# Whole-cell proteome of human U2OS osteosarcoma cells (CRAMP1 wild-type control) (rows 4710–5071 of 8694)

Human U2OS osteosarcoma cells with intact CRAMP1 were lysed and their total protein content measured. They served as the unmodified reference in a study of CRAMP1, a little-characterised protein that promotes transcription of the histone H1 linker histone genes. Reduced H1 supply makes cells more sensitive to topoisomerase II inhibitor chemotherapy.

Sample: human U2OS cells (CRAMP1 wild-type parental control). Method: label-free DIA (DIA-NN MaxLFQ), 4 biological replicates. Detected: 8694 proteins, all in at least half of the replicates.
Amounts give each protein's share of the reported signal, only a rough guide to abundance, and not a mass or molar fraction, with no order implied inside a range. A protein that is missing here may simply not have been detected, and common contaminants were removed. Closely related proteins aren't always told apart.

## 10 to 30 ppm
Gene	Protein id	Protein
AAMDC	Q9H7C9	Mth938 domain-containing protein
ABCC3	O15438	ATP-binding cassette sub-family C member 3
ABHD13	Q7L211	Protein ABHD13
ACAD8	Q9UKU7	Isobutyryl-CoA dehydrogenase, mitochondrial
ACAP3	Q96P50	Arf-GAP with coiled-coil, ANK repeat and PH domain-containing protein 3
ACSS3	Q9H6R3	Acyl-CoA synthetase short-chain family member 3, mitochondrial
ACTR8	Q9H981	Actin-related protein 8
ADA	P00813	Adenosine deaminase
ADCK5	Q3MIX3	Uncharacterized aarF domain-containing protein kinase 5
ADGRG1	Q9Y653	Adhesion G-protein coupled receptor G1
AFF4	Q9UHB7	AF4/FMR2 family member 4
AKAP10	O43572	A-kinase anchor protein 10, mitochondrial
AKAP8L	Q9ULX6	A-kinase anchor protein 8-like
ALG11	Q2TAA5	GDP-Man:Man(3)GlcNAc(2)-PP-Dol alpha-1,2-mannosyltransferase
ALG9	Q9H6U8	Alpha-1,2-mannosyltransferase ALG9
ALOX5	P09917	Polyunsaturated fatty acid 5-lipoxygenase
AMBRA1	Q9C0C7	Activating molecule in BECN1-regulated autophagy protein 1
ANAPC10	Q9UM13	Anaphase-promoting complex subunit 10
ANAPC4	Q9UJX5	Anaphase-promoting complex subunit 4
AP4S1	Q9Y587	AP-4 complex subunit sigma-1
ARHGAP31	Q2M1Z3	Rho GTPase-activating protein 31
ARID1B	Q8NFD5	AT-rich interactive domain-containing protein 1B
ARID2	Q68CP9	AT-rich interactive domain-containing protein 2
ARL6IP1	Q15041	ADP-ribosylation factor-like protein 6-interacting protein 1
ARNT	P27540	Aryl hydrocarbon receptor nuclear translocator
ATG101	Q9BSB4	Autophagy-related protein 101
ATN1	P54259	Atrophin-1
ATP13A3	Q9H7F0	Polyamine-transporting ATPase 13A3
BAZ1A	Q9NRL2	Bromodomain adjacent to zinc finger domain protein 1A
BAZ1B	Q9UIG0	Tyrosine-protein kinase BAZ1B
BLOC1S4	Q9NUP1	Biogenesis of lysosome-related organelles complex 1 subunit 4
BOD1L1	Q8NFC6	Biorientation of chromosomes in cell division protein 1-like 1
BPTF	Q12830	Nucleosome-remodeling factor subunit BPTF
BRD2	P25440	Bromodomain-containing protein 2
BRD8	Q9H0E9	Bromodomain-containing protein 8
BSDC1	Q9NW68	BSD domain-containing protein 1
BUD23	O43709	18S rRNA (guanine-N(7))-methyltransferase
C15orf40	Q8WUR7	UPF0235 protein C15orf40
C3	P01024	Complement C3
C9orf72	Q96LT7	Guanine nucleotide exchange factor C9orf72
CAMK1	Q14012	Calcium/calmodulin-dependent protein kinase type 1
CAPN5	O15484	Calpain-5
CASP2	P42575	Caspase-2
CASP3	P42574	Caspase-3
CASP6	P55212	Caspase-6
CC2D1B	Q5T0F9	Coiled-coil and C2 domain-containing protein 1B
CCDC117	Q8IWD4	Coiled-coil domain-containing protein 117
CCNA2	P20248	Cyclin-A2
CCNT1	O60563	Cyclin-T1
CDC40	O60508	Pre-mRNA-processing factor 17
CDK8	P49336	Cyclin-dependent kinase 8
CDKN2AIP	Q9NXV6	CDKN2A-interacting protein
CENPE	Q02224	Centromere-associated protein E
CHCHD6	Q9BRQ6	MICOS complex subunit MIC25
CHM	P24386	Rab proteins geranylgeranyltransferase component A 1
CMYA5	Q8N3K9	Cardiomyopathy-associated protein 5
COG8	Q96MW5	Conserved oligomeric Golgi complex subunit 8
COQ5	Q5HYK3	2-methoxy-6-polyprenyl-1,4-benzoquinol methylase, mitochondrial
CPEB4	Q17RY0	Cytoplasmic polyadenylation element-binding protein 4
CRACR2A	Q9BSW2	EF-hand calcium-binding domain-containing protein 4B
CRAMP1	Q96RY5	Protein cramped-like
CRTC1	Q6UUV9	CREB-regulated transcription coactivator 1
CRTC3	Q6UUV7	CREB-regulated transcription coactivator 3
CTSH	P09668	Pro-cathepsin H
CWC22	Q9HCG8	Pre-mRNA-splicing factor CWC22 homolog
CYP20A1	Q6UW02	Cytochrome P450 20A1
CYRIA	Q9H0Q0	CYFIP-related Rac1 interactor A
DDX51	Q8N8A6	ATP-dependent RNA helicase DDX51
DENND11	A4D1U4	DENN domain-containing protein 11
DGLUCY	Q7Z3D6	D-glutamate cyclase, mitochondrial
DNAJC5	Q9H3Z4	DnaJ homolog subfamily C member 5
DNASE2	O00115	Deoxyribonuclease-2-alpha
DR1	Q01658	Protein Dr1
DSTYK	Q6XUX3	Dual serine/threonine and tyrosine protein kinase
DVL2	O14641	Segment polarity protein dishevelled homolog DVL-2
EED	O75530	Polycomb protein EED
EFCAB5	A4FU69	EF-hand calcium-binding domain-containing protein 5
EIF4ENIF1	Q9NRA8	Eukaryotic translation initiation factor 4E transporter
ELL	P55199	RNA polymerase II elongation factor ELL
ENDOD1	O94919	Endonuclease domain-containing 1 protein
EPHB6	O15197	Ephrin type-B receptor 6
ERVK3-1	B3KNS4	Endogenous retrovirus group K3 member 1
ESCO2	Q56NI9	N-acetyltransferase ESCO2
F8A1	P23610	40-kDa huntingtin-associated protein
FADD	Q13158	FAS-associated death domain protein
FAM20B	O75063	Glycosaminoglycan xylosylkinase
FANCA	O15360	Fanconi anemia group A protein
FBLN1	P23142	Fibulin-1
FBXL12	Q9NXK8	F-box/LRR-repeat protein 12
FBXO21	O94952	F-box only protein 21
FLCN	Q8NFG4	Folliculin
FN1	P02751	Fibronectin
FNDC3A	Q9Y2H6	Fibronectin type-III domain-containing protein 3A
FOCAD	Q5VW36	Focadhesin
FRA10AC1	Q70Z53	Protein FRA10AC1
FRMD5	Q7Z6J6	FERM domain-containing protein 5
FURIN	P09958	Furin
FUT8	Q9BYC5	Alpha-(1,6)-fucosyltransferase
FYTTD1	Q96QD9	UAP56-interacting factor
FZD2	Q14332	Frizzled-2
GALK2	Q01415	N-acetylgalactosamine kinase
GAS2L1	Q99501	GAS2-like protein 1
GKAP1	Q5VSY0	G kinase-anchoring protein 1
GLI2	P10070	Zinc finger protein GLI2
GLI3	P10071	Transcriptional activator GLI3
GOLGA3	Q08378	Golgin subfamily A member 3
GOLGA5	Q8TBA6	Golgin subfamily A member 5
GPR107	Q5VW38	Protein GPR107
GSTA4	O15217	Glutathione S-transferase A4
GSTCD	Q8NEC7	Glutathione S-transferase C-terminal domain-containing protein
GTF3C2	Q8WUA4	General transcription factor 3C polypeptide 2
GTPBP1	O00178	GTP-binding protein 1
GTSE1	Q9NYZ3	G2 and S phase-expressed protein 1
GYS1	P13807	Glycogen [starch] synthase, muscle
H6PD	O95479	GDH/6PGL endoplasmic bifunctional protein
HEG1	Q9ULI3	Protein HEG homolog 1
HINT3	Q9NQE9	Adenosine 5'-monophosphoramidase HINT3
HRH1	P35367	Histamine H1 receptor
HSCB	Q8IWL3	Iron-sulfur cluster co-chaperone protein HscB
HYAL2	Q12891	Hyaluronidase-2
IFIH1	Q9BYX4	Interferon-induced helicase C domain-containing protein 1
IFT81	Q8WYA0	Intraflagellar transport protein 81 homolog
IGSF1	Q8N6C5	Immunoglobulin superfamily member 1
IKBKB	O14920	Inhibitor of nuclear factor kappa-B kinase subunit beta
INPP1	P49441	Inositol polyphosphate 1-phosphatase
INTS3	Q68E01	Integrator complex subunit 3
IP6K1	Q92551	Inositol hexakisphosphate kinase 1
ISCU	Q9H1K1	Iron-sulfur cluster assembly enzyme ISCU
ISG20	Q96AZ6	Interferon-stimulated gene 20 kDa protein
ISG20L2	Q9H9L3	Interferon-stimulated 20 kDa exonuclease-like 2
ISY1	Q9ULR0	Pre-mRNA-splicing factor ISY1 homolog
ITGB3	P05106	Integrin beta-3
ITPRIP	Q8IWB1	Inositol 1,4,5-trisphosphate receptor-interacting protein
JUNB	P17275	Transcription factor JunB
KAT8	Q9H7Z6	Histone acetyltransferase KAT8
KBTBD2	Q8IY47	Kelch repeat and BTB domain-containing protein 2
KCNAB2	Q13303	Voltage-gated potassium channel subunit beta-2
KDM3A	Q9Y4C1	Lysine-specific demethylase 3A
KIAA0319L	Q8IZA0	Dyslexia-associated protein KIAA0319-like protein
KIF5A	Q12840	Kinesin heavy chain isoform 5A
KLHL42	Q9P2K6	Kelch-like protein 42
KRIT1	O00522	Krev interaction trapped protein 1
LAMA5	O15230	Laminin subunit alpha-5
LAMC2	Q13753	Laminin subunit gamma-2
LARP6	Q9BRS8	La-related protein 6
LCP1	P13796	Plastin-2
LPGAT1	Q92604	Acyl-CoA:lysophosphatidylglycerol acyltransferase 1
LRCH1	Q9Y2L9	Leucine-rich repeat and calponin homology domain-containing protein 1
LUM	P51884	Lumican
M6PR	P20645	Cation-dependent mannose-6-phosphate receptor
MAGI3	Q5TCQ9	Membrane-associated guanylate kinase, WW and PDZ domain-containing protein 3
MAN1B1	Q9UKM7	Endoplasmic reticulum mannosyl-oligosaccharide 1,2-alpha-mannosidase
MAPRE2	Q15555	Microtubule-associated protein RP/EB family member 2
MAPRE3	Q9UPY8	Microtubule-associated protein RP/EB family member 3
MAPT	P10636	Microtubule-associated protein tau
MARS2	Q96GW9	Methionine--tRNA ligase, mitochondrial
MBLAC1	A4D2B0	Metallo-beta-lactamase domain-containing protein 1
MCEE	Q96PE7	Methylmalonyl-CoA epimerase, mitochondrial
MCM3AP	O60318	Germinal-center associated nuclear protein
MED13	Q9UHV7	Mediator of RNA polymerase II transcription subunit 13
MED28	Q9H204	Mediator of RNA polymerase II transcription subunit 28
MGAT1	P26572	Alpha-1,3-mannosyl-glycoprotein 2-beta-N-acetylglucosaminyltransferase
MIEF1	L0R8F8	Mitochondrial ribosome and complex I assembly factor AltMIEF1
MIEN1	Q9BRT3	Migration and invasion enhancer 1
MIS12	Q9H081	Protein MIS12 homolog
MKLN1	Q9UL63	Muskelin
MLLT11	Q13015	Protein AF1q
MMADHC	Q9H3L0	Cobalamin trafficking protein CblD
MPHOSPH6	Q99547	M-phase phosphoprotein 6
MPI	P34949	Mannose-6-phosphate isomerase
MRPL10	Q7Z7H8	Large ribosomal subunit protein uL10m
MRPL2	Q5T653	Large ribosomal subunit protein uL2m
MRPS30	Q9NP92	Large ribosomal subunit protein mL65
MSLN	Q13421	Mesothelin
MTA3	Q9BTC8	Metastasis-associated protein MTA3
MTERF3	Q96E29	Transcription termination factor 3, mitochondrial
MTERF4	Q7Z6M4	Transcription termination factor 4, mitochondrial
MTHFS	P49914	5-formyltetrahydrofolate cyclo-ligase
MTHFSD	Q2M296	Methenyltetrahydrofolate synthase domain-containing protein
MTMR6	Q9Y217	Phosphatidylinositol-3,5-bisphosphate 3-phosphatase MTMR6
MYL6B	P14649	Myosin light chain 6B
MYLK	Q15746	Myosin light chain kinase, smooth muscle
N4BP1	O75113	NEDD4-binding protein 1
NAA30	Q147X3	N-alpha-acetyltransferase 30
NAA38	Q9BRA0	N-alpha-acetyltransferase 38, NatC auxiliary subunit
NACC2	Q96BF6	Nucleus accumbens-associated protein 2
NADSYN1	Q6IA69	Glutamine-dependent NAD(+) synthetase
NANP	Q8TBE9	N-acylneuraminate-9-phosphatase
NCOA3	Q9Y6Q9	Nuclear receptor coactivator 3
NDUFA7	O95182	NADH dehydrogenase [ubiquinone] 1 alpha subcomplex subunit 7
NDUFC2	O95298	NADH dehydrogenase [ubiquinone] 1 subunit C2
NEK1	Q96PY6	Serine/threonine-protein kinase Nek1
NFATC1	O95644	Nuclear factor of activated T-cells, cytoplasmic 1
NGLY1	Q96IV0	Peptide-N(4)-(N-acetyl-beta-glucosaminyl)asparagine amidase
NHLRC3	Q5JS37	NHL repeat-containing protein 3
NOC4L	Q9BVI4	Nucleolar complex protein 4 homolog
NOP16	Q9Y3C1	Nucleolar protein 16
NPC2	P61916	NPC intracellular cholesterol transporter 2
NPR2	P20594	Atrial natriuretic peptide receptor 2
NSMCE2	Q96MF7	E3 SUMO-protein ligase NSE2
OIP5	O43482	Protein Mis18-beta
ORC6	Q9Y5N6	Origin recognition complex subunit 6
OSBPL1A	Q9BXW6	Oxysterol-binding protein-related protein 1
OSBPL6	Q9BZF3	Oxysterol-binding protein-related protein 6
OTULINL	Q9NUU6	Inactive ubiquitin thioesterase OTULINL
PABIR2	Q7Z309	PABIR family member 2
PAFAH2	Q99487	Platelet-activating factor acetylhydrolase 2, cytoplasmic
PALM3	A6NDB9	Paralemmin-3
PANK2	Q9BZ23	Pantothenate kinase 2, mitochondrial
PANK3	Q9H999	Pantothenate kinase 3
PANK4	Q9NVE7	4'-phosphopantetheine phosphatase
PAPOLG	Q9BWT3	Poly(A) polymerase gamma
PARVG	Q9HBI0	Gamma-parvin
PDF	Q9HBH1	Peptide deformylase, mitochondrial
PDSS2	Q86YH6	All trans-polyprenyl-diphosphate synthase PDSS2
PGGHG	Q32M88	Protein-glucosylgalactosylhydroxylysine glucosidase
PGS1	Q32NB8	CDP-diacylglycerol--glycerol-3-phosphate 3-phosphatidyltransferase, mitochondrial
PHF21A	Q96BD5	PHD finger protein 21A
PI4KB	Q9UBF8	Phosphatidylinositol 4-kinase beta
PIGG	Q5H8A4	GPI ethanolamine phosphate transferase 2, catalytic subunit
PIK3R1	P27986	Phosphatidylinositol 3-kinase regulatory subunit alpha
PKP3	Q9Y446	Plakophilin-3
PLA2G4C	Q9UP65	Cytosolic phospholipase A2 gamma
PML	P29590	Protein PML
POGZ	Q7Z3K3	Pogo transposable element with ZNF domain
POLE4	Q9NR33	DNA polymerase epsilon subunit 4
POLG2	Q9UHN1	DNA polymerase subunit gamma-2
POLR3A	O14802	DNA-directed RNA polymerase III subunit RPC1
POMGNT2	Q8NAT1	Protein O-linked-mannose beta-1,4-N-acetylglucosaminyltransferase 2
POMP	Q9Y244	Proteasome maturation protein
PPIP5K1	Q6PFW1	Inositol hexakisphosphate and diphosphoinositol-pentakisphosphate kinase 1
PPP6R1	Q9UPN7	Serine/threonine-protein phosphatase 6 regulatory subunit 1
PRKAB2	O43741	5'-AMP-activated protein kinase subunit beta-2
PRPF40B	Q6NWY9	Pre-mRNA-processing factor 40 homolog B
PRXL2C	Q7RTV5	Peroxiredoxin-like 2C
PYROXD2	Q8N2H3	Pyridine nucleotide-disulfide oxidoreductase domain-containing protein 2
QSER1	Q2KHR3	Glutamine and serine-rich protein 1
RAB7B	Q96AH8	Ras-related protein Rab-7b
RABGGTB	P53611	Geranylgeranyl transferase type-2 subunit beta
RABL2A/RABL2B	Q9UBK7	Rab-like protein 2A
RAD51	Q06609	DNA repair protein RAD51 homolog 1
RALBP1	Q15311	RalA-binding protein 1
RBM28	Q9NW13	RNA-binding protein 28
RBPJ	Q06330	Recombining binding protein suppressor of hairless
RCOR3	Q9P2K3	REST corepressor 3
REEP4	Q9H6H4	Receptor expression-enhancing protein 4
REL	Q04864	Proto-oncogene c-Rel
RETREG2	Q8NC44	Reticulophagy regulator 2
RFX3	P48380	Transcription factor RFX3
RFX5	P48382	DNA-binding protein RFX5
RIC1	Q4ADV7	Guanine nucleotide exchange factor subunit RIC1
RIDA	P52758	2-iminobutanoate/2-iminopropanoate deaminase
RIF1	Q5UIP0	Telomere-associated protein RIF1
RING1	Q06587	E3 ubiquitin-protein ligase RING1
RIOK3	O14730	Serine/threonine-protein kinase RIO3
RNF220	Q5VTB9	E3 ubiquitin-protein ligase RNF220
RP9	Q8TA86	Retinitis pigmentosa 9 protein
RPP40	O75818	Ribonuclease P protein subunit p40
RPRD1A	Q96P16	Regulation of nuclear pre-mRNA domain-containing protein 1A
RPS6KA5	O75582	Ribosomal protein S6 kinase alpha-5
RUFY2	Q8WXA3	RUN and FYVE domain-containing protein 2
RWDD2B	P57060	RWD domain-containing protein 2B
RXRB	P28702	Retinoic acid receptor RXR-beta
SAMD1	Q6SPF0	Sterile alpha motif domain-containing protein 1
SCARB1	Q8WTV0	Scavenger receptor class B member 1
SCRN3	Q0VDG4	Secernin-3
SEC14L1	Q92503	SEC14-like protein 1
SEPSECS	Q9HD40	O-phosphoseryl-tRNA(Sec) selenium transferase
SEPTIN3	Q9UH03	Neuronal-specific septin-3
SERPINE2	P07093	Glia-derived nexin
SERPING1	P05155	Plasma protease C1 inhibitor
SESN2	P58004	Sestrin-2
SETD7	Q8WTS6	Histone-lysine N-methyltransferase SETD7
SH2B1	Q9NRF2	SH2B adapter protein 1
SH3BGRL2	Q9UJC5	SH3 domain-binding glutamic acid-rich-like protein 2
SH3PXD2A	Q5TCZ1	SH3 and PX domain-containing protein 2A
SIKE1	Q9BRV8	Suppressor of IKBKE 1
SLC20A1	Q8WUM9	Sodium-dependent phosphate transporter 1
SLC25A52	Q3SY17	Mitochondrial nicotinamide adenine dinucleotide transporter SLC25A52
SLC26A2	P50443	Sulfate transporter
SLC35A2	P78381	UDP-galactose translocator
SLC5A3	P53794	Sodium/myo-inositol cotransporter
SMAP2	Q8WU79	Stromal membrane-associated protein 2
SMARCA2	P51531	SWI/SNF-related matrix-associated actin-dependent regulator of chromatin subfamily A member 2
SNAPC5	O75971	snRNA-activating protein complex subunit 5
SOS1	Q07889	Son of sevenless homolog 1
SPECC1	Q5M775	Cytospin-B
SPG7	Q9UQ90	Mitochondrial inner membrane m-AAA protease component paraplegin
SPIN1	Q9Y657	Spindlin-1
SPIRE1	Q08AE8	Protein spire homolog 1
STEEP1	Q9H5V9	STING ER exit protein
STIM2	Q9P246	Stromal interaction molecule 2
STK10	O94804	Serine/threonine-protein kinase 10
STK11IP	Q8N1F8	Serine/threonine-protein kinase 11-interacting protein
STK38L	Q9Y2H1	Serine/threonine-protein kinase 38-like
SYNJ1	O43426	Synaptojanin-1
SYNJ2	O15056	Synaptojanin-2
TAF10	Q12962	Transcription initiation factor TFIID subunit 10
TAF4	O00268	Transcription initiation factor TFIID subunit 4
TAF7	Q15545	Transcription initiation factor TFIID subunit 7
TAOK2	Q9UL54	Serine/threonine-protein kinase TAO2
TATDN3	Q17R31	Deoxyribonuclease TATDN3
TAX1BP3	O14907	Tax1-binding protein 3
TBC1D24	Q9ULP9	TBC1 domain family member 24
TBP	P20226	TATA-box-binding protein
TDRD7	Q8NHU6	Tudor domain-containing protein 7
TEX30	Q5JUR7	Testis-expressed protein 30
TGOLN2	O43493	Trans-Golgi network integral membrane protein 2
TIMELESS	Q9UNS1	Protein timeless homolog
TMEM120A	Q9BXJ8	Transmembrane protein 120A
TMEM132A	Q24JP5	Transmembrane protein 132A
TMEM201	Q5SNT2	Transmembrane protein 201
TMEM41A	Q96HV5	Transmembrane protein 41A
TNIP1	Q15025	TNFAIP3-interacting protein 1
TNRC6B	Q9UPQ9	Trinucleotide repeat-containing gene 6B protein
TOMM7	Q9P0U1	Mitochondrial import receptor subunit TOM7 homolog
TOP2B	Q02880	DNA topoisomerase 2-beta
TOPBP1	Q92547	DNA topoisomerase 2-binding protein 1
TOR1AIP2	Q8NFQ8	Torsin-1A-interacting protein 2
TRAF6	Q9Y4K3	TNF receptor-associated factor 6
TRAF7	Q6Q0C0	E3 ubiquitin-protein ligase TRAF7
TRHDE	Q9UKU6	Thyrotropin-releasing hormone-degrading ectoenzyme
TRIM44	Q96DX7	Tripartite motif-containing protein 44
TRIM65	Q6PJ69	E3 ubiquitin-protein ligase TRIM65
TRPC4AP	Q8TEL6	Short transient receptor potential channel 4-associated protein
TSEN54	Q7Z6J9	tRNA-splicing endonuclease subunit Sen54
TSPAN14	Q8NG11	Tetraspanin-14
TYK2	P29597	Non-receptor tyrosine-protein kinase TYK2
TYW3	Q6IPR3	tRNA wybutosine-synthesizing protein 3 homolog
UHRF2	Q96PU4	E3 ubiquitin-protein ligase UHRF2
UNC119B	A6NIH7	Protein unc-119 homolog B
UNK	Q9C0B0	RING finger protein unkempt homolog
URI1	O94763	Unconventional prefoldin RPB5 interactor 1
USP16	Q9Y5T5	Ubiquitin carboxyl-terminal hydrolase 16
USP25	Q9UHP3	Ubiquitin carboxyl-terminal hydrolase 25
USP3	Q9Y6I4	Ubiquitin carboxyl-terminal hydrolase 3
UTP14A	Q9BVJ6	U3 small nucleolar RNA-associated protein 14 homolog A
UXS1	Q8NBZ7	UDP-glucuronic acid decarboxylase 1
WBP4	O75554	WW domain-binding protein 4
WDCP	Q9H6R7	WD repeat and coiled-coil-containing protein
WDFY3	Q8IZQ1	WD repeat and FYVE domain-containing protein 3
WDR7	Q9Y4E6	WD repeat-containing protein 7
WDR76	Q9H967	WD repeat-containing protein 76
WDR81	Q562E7	WD repeat-containing protein 81
WIPF1	O43516	WAS/WASL-interacting protein family member 1
XYLB	O75191	Xylulose kinase
YEATS2	Q9ULM3	YEATS domain-containing protein 2
YIPF1	Q9Y548	Protein YIPF1
YTHDC2	Q9H6S0	3'-5' RNA helicase YTHDC2
ZBED5	Q49AG3	Zinc finger BED domain-containing protein 5
ZC3HC1	Q86WB0	Zinc finger C3HC-type protein 1
ZCCHC3	Q9NUD5	Zinc finger CCHC domain-containing protein 3
ZDHHC21	Q8IVQ6	Palmitoyltransferase ZDHHC21
ZFC3H1	O60293	Zinc finger C3H1 domain-containing protein
ZNF217	O75362	Zinc finger protein 217
ZNF281	Q9Y2X9	Zinc finger protein 281
ZNF316	A6NFI3	Zinc finger protein 316
ZNF326	Q5BKZ1	DBIRD complex subunit ZNF326
ZNF618	Q5T7W0	Zinc finger protein 618
ZNF830	Q96NB3	Zinc finger protein 830
ZNHIT3	Q15649	Zinc finger HIT domain-containing protein 3
ZNRF1	Q8ND25	E3 ubiquitin-protein ligase ZNRF1